## Toxoplasma gondii transporter, major facilitator family protein (TGGT1_257530) [S7W7U8]

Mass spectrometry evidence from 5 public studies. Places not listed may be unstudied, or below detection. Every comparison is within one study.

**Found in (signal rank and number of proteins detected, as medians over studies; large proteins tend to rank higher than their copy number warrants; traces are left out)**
• tachyzoites; #730 of 4400 (3 studies, 630 to 1400)
• cultured cells; #1200 of 2600 (1 study)

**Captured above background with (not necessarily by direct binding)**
• SDHB-HA pull-down vs QCR2-HA pull-down — anti-HA immunoprecipitations from Toxoplasma gondii tachyzoites — 2.4x (n=4)